**CAM1, Elongation factor 1-gamma 1, Saccharomyces cerevisiae**

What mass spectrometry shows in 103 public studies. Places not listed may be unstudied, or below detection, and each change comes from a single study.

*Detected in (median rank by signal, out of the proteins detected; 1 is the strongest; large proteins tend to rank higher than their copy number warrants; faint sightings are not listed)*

* meiotic cells	no. 240 of 2600 (1 study)
* cultured cells	no. 270 of 2800 (92 studies, middle half 210 to 350)
* colonies	no. 370 of 2500 (1 study)
* yeast bread (Triticum aestivum with Saccharomyces cerevisiae)	no. 830 of 1400 (1 study)

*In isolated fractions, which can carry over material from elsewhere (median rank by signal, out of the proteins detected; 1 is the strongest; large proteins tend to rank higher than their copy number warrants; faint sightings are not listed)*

* cultured cells, cytosol	no. 240 of 2600 (1 study)
* cultured cells, monosome fraction F1	no. 170 of 1000 (1 study)
* cultured cells, polysome fraction F2 (disomes)	no. 170 of 920 (1 study)
* cultured cells, chromatin	no. 350 of 4000 (1 study)
* cultured cells, 78,000 g pellet	no. 320 of 2800 (1 study)
* cultured cells, 24,000 g pellet	no. 380 of 3400 (1 study)
* cultured cells, polysome fraction F3	no. 190 of 840 (1 study)
* cultured cells, size-exclusion fraction 6 (high molecular weight)	no. 160 of 580 (1 study)
* cultured cells, size-exclusion fraction 5 (high molecular weight)	no. 170 of 610 (1 study)
* cultured cells, 12,000 g pellet	no. 420 of 3600 (1 study)
* cultured cells, nucleus	no. 420 of 3400 (2 studies, 370 to 460)
* cultured cells, soluble fraction	no. 380 of 2700 (3 studies, 260 to 400)
* cultured cells, polysome fraction F4	no. 210 of 810 (1 study)
* cultured cells, 6,000 g pellet	no. 510 of 4000 (1 study)
* cultured cells, 3,000 g pellet	no. 560 of 3900 (1 study)
* cultured cells, 1,000 g pellet	no. 570 of 3900 (1 study)
* cultured cells, vacuoles	no. 360 of 1200 (1 study)
* cultured cells, insoluble fraction	no. 630 of 3000 (2 studies, 440 to 820)
* cultured cells, mitochondria	no. 790 of 3500 (2 studies, 450 to 1100)
* cultured cells, crude membranes	no. 960 of 3500 (1 study)

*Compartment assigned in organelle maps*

* cytosol	yeast cells

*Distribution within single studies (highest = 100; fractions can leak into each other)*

* fractions of cultured cells: whole 100, crude membranes 47, carbonate-washed membranes 27, ER membranes, Rtn1 immunoisolation 26
* fractions of cultured cells: 30 kDa filter retentate 100, 100 kDa filter retentate 57, 50 kDa filter retentate 42
* fractions of cultured cells: cytosol 100, 78,000 g pellet 43, 24,000 g pellet 41, 3,000 g pellet 41, down to 1,000 g pellet 38

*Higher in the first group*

* replicatively aged vs young cells, both under caloric restriction [whole-cell extracts of Saccharomyces cerevisiae cells sorted by replicative age]: 2.7-fold (n=3)
* 41°C for 4 h vs 25°C, in wild-type [Saccharomyces cerevisiae BY4741 cells grown in YPD]: 1.5-fold (n=3)

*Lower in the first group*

* 46 °C for 10 min vs 25 °C [soluble fraction of Saccharomyces cerevisiae cultures]: 2.6-fold (n=3)
* 46 °C for 30 min vs 25 °C [soluble fraction of Saccharomyces cerevisiae cultures]: 9.4-fold (n=3)

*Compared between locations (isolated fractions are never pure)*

* pellet vs supernatant fraction, unstressed [high-speed sedimentation fractions of cross-linked lysate of Saccharomyces cerevisiae cells expressing Myc-tagged Tpk3]: 7.4-fold lower (n=3)
* Elo3-isolated ER membranes vs whole cell lysate [Saccharomyces cerevisiae cells expressing Elo3 bait grown in SCD complete medium]: 2.1-fold lower (n=3)
* Rtn1-isolated ER membranes vs whole cell lysate [Saccharomyces cerevisiae cells expressing Rtn1 bait grown in SCD complete medium]: 2.1-fold lower (n=3)

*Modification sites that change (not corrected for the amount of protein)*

* S400 phosphorylation (P29547): starvation vs exponential growth [Saccharomyces cerevisiae BY4741 cells]: 2.9-fold higher (n=2)